# ect-2 (ECT2 (Mammalian Rho GEF) homolog) in Caenorhabditis elegans

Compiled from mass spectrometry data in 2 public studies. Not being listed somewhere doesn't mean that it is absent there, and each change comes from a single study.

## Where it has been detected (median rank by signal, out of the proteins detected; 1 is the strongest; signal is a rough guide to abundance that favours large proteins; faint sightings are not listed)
young adult	rank 3700 of 5400 (1 study)

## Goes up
adult day 12 vs adult day 2, both control RNAi — whole adult Caenorhabditis elegans worms fed E. coli HT115 — 1.6× (n=5)
cisplatin (300 ug/ml, 6 h) vs untreated, in sek-1 mutants — 1-day-old adult Caenorhabditis elegans sek-1 mutant worms — 1.3× (n=4)